ZMO1326 – PTS system fructose subfamily IIA component, Zymomonas mobilis

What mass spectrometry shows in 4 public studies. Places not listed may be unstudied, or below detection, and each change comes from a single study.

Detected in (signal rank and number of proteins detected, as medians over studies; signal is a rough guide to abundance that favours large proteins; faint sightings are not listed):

• cultured cells | #960 of 1600 (3 studies, 770 to 1100)

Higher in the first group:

• Zymomonas mobilis ZM4 cultures grown anaerobically; 25% hydrolysate vs minimal medium: 1.8-fold (n=3)
• Zymomonas mobilis ZM4 cultures grown anaerobically; 50% hydrolysate vs minimal medium: 2.1-fold (n=3)
• Zymomonas mobilis ZM4 cultures grown anaerobically; 100% hydrolysate vs minimal medium: 1.6-fold (n=3)

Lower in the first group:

• cell pellets of Zymomonas mobilis ZM4 expressing Caulobacter crescentus glycosyl hydrolase GH3; cellobiose-adapted growth vs glucose growth: 2.1-fold (n=3)